**fliW2 (Flagellar assembly factor FliW 2) in Helicobacter pylori**

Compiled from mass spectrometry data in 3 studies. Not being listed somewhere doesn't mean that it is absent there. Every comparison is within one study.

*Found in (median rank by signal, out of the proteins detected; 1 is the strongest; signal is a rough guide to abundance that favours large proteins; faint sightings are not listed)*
- cultured cells — no. 530 of 1100 (3 studies, 340 to 580)

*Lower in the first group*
- shaving supernatant of live Helicobacter pylori strain J99 cells; trypsin shaving vs no trypsin, 10 min, unfixed cells: 2-fold (n=4)
- shaving supernatant of live Helicobacter pylori strain J99 cells; trypsin shaving vs no trypsin, 20 min, unfixed cells: 1.6-fold (n=4)
- shaving supernatant of live Helicobacter pylori strain J99 cells; trypsin shaving vs no trypsin, 10 min, PFA-fixed cells: 1.6-fold (n=4)